## Tspan33 Tetraspanin-33, Mus musculus [Q8R3S2]

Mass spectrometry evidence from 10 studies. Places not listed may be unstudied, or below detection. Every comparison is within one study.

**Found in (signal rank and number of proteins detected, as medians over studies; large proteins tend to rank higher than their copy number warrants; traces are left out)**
kidney [rank 4000 of 6700 (5 studies, 3500 to 5500)]
kidney tubules [rank 4000 of 6600 (1 study)]

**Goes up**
4 weeks vs 1 week of age [brain of C57BL/6J mice]: quantified only in 4 weeks (n=9)
4 weeks vs 1 week of age [kidney of C57BL/6J mice]: 1.9× (n=10)

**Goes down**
adenine-induced chronic kidney disease vs control diet, both vehicle-treated [tibial bone marrow of adult male C57BL/6JCrl mice]: 2.2× (n=5)
wild-type C. rodentium-attached cells (6 dpi) vs uninfected [EpCAM+ colonic epithelial cells sorted from distal colon of C57BL/6 mice]: 2.3× (n=3)
CRM12 C. rodentium-attached cells (6 dpi) vs uninfected [EpCAM+ colonic epithelial cells sorted from distal colon of C57BL/6 mice]: 2× (n=3)
wild-type Citrobacter rodentium infection vs uninfected [intestinal epithelial cells isolated from the colon of mice]: 2× (n=2)
CDAHFD vs regular chow [liver of mice]: 1.5× (n=6)
4 weeks vs 1 week of age [spleen of C57BL/6J mice]: 2.9× (n=10)
8 weeks vs 4 weeks of age [spleen of C57BL/6J mice]: 2.7× (n=10)